Title: Cavia porcellus Uncharacterized protein (CKAP5)

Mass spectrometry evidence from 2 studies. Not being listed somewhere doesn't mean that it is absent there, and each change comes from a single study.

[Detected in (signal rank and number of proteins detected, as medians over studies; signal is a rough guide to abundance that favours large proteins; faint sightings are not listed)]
retina: rank 320 of 6600 (1 study)
choroid: rank 480 of 6700 (1 study)
sclera: rank 740 of 6100 (1 study)

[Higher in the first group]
left ventricle free wall of guinea pig hearts; aortic constriction plus isoproterenol heart failure vs sham control: 1.4× (n=4)